BMS1 BMS1 ribosome biogenesis factor, Bos taurus [E1BPP2]

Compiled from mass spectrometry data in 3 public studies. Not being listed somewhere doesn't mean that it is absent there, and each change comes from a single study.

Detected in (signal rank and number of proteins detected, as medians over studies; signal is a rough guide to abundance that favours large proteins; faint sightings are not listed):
- myoblasts — rank 1700 of 4800 (1 study)
- blastocyst — rank 1400 of 2000 (1 study)
- MDBK cells (Bos taurus with Caprine alphaherpesvirus 1) — rank 1800 of 3100 (1 study)
- MDBK cells — rank 1900 of 3100 (1 study)

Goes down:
- conventional differentiation medium vs undifferentiated myoblasts in myoblast medium — primary bovine myoblast lines derived from skeletal muscle and expanded in culture — 1.8-fold (n=2)